## Yju2b – Probable splicing factor YJU2B in Mus musculus [Q9D516]

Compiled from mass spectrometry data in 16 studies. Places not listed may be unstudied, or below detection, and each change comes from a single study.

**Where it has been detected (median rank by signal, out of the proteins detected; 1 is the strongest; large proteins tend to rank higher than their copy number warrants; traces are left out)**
IMG microglial cells  #3600 of 8300 (1 study)
CGR8 cells  #3100 of 6000 (1 study)
MIN6 cells  #3700 of 8300 (1 study)
CD8+ T cells  #3400 of 6600 (2 studies, 2500 to 4200)
round spermatids  #3700 of 6100 (2 studies, 3600 to 3700)
pluripotent stem cells  #4200 of 7000 (1 study)
testis  #4900 of 8400 (1 study)
hepatoma cells  #5300 of 8600 (1 study)
podocytes  #5100 of 7400 (1 study)

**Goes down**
CYLD-deficient vs wild-type, day 3 of reprogramming, in mouse embryonic fibroblasts and early iPSC colonies during reprogramming with Yamanaka factors: 1.6× (n=3)

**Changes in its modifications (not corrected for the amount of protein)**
S300 phosphorylation (Q9D516): insulin stimulation vs no insulin, both untreated, in 3T3-L1 adipocytes differentiated in culture from fibroblasts: 2.7× higher (n=4)
S300 phosphorylation (Q9D516): insulin (100 nM, 10 min) vs no insulin, in control cells, in mouse 3T3-L1 adipocytes differentiated in culture: 4.8× higher (n=6)
S300 phosphorylation (Q9D516): insulin (100 nM, 10 min) vs no insulin, in dexamethasone-treated cells, in mouse 3T3-L1 adipocytes differentiated in culture: 4.2× higher (n=4)
S300 phosphorylation (Q9D516): insulin (100 nM, 10 min) vs no insulin, in MPQ-treated cells, in mouse 3T3-L1 adipocytes differentiated in culture: 6.8× higher (n=4)
S300 phosphorylation (Q9D516): insulin (100 nM, 10 min) vs no insulin, in antimycin A-treated cells, in mouse 3T3-L1 adipocytes differentiated in culture: 2.4× higher (n=4)
S300 phosphorylation (Q9D516): chronic insulin vs untreated, both insulin-stimulated, in mouse 3T3-L1 adipocytes differentiated in culture: 2.9× lower (n=4)
S300 phosphorylation (Q9D516): EPO vs untreated, wild-type JAK2, in mouse Ba/F3 pro-B cells expressing JAK2: 2.8× higher (n=4)
S300 phosphorylation (Q9D516): ruxolitinib and EPO vs EPO alone, wild-type JAK2, in mouse Ba/F3 pro-B cells expressing JAK2: 2.5× lower (n=4)
S300 phosphorylation (Q9D516): quizartinib (24 h) vs untreated, in mouse Ba/F3 cells expressing FLT3-ITD with the insertion in the juxtamembrane domain: 2.6× lower (n=4)